# porT – Por secretion system protein porT/sprT in Porphyromonas gingivalis [B2RIV2]

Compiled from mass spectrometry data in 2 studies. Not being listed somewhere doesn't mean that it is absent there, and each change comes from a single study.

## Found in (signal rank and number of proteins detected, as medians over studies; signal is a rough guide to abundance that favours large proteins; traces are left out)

- cultured cells	rank 710 of 1500 (1 study)

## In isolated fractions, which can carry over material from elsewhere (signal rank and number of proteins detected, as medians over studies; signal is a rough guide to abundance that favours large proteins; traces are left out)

- cultured cells, outer membrane vesicles	rank 190 of 750 (1 study)

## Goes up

- bamH deletion vs wild type — Porphyromonas gingivalis whole cells grown in enriched tryptic soy broth — 1.9x (n=3)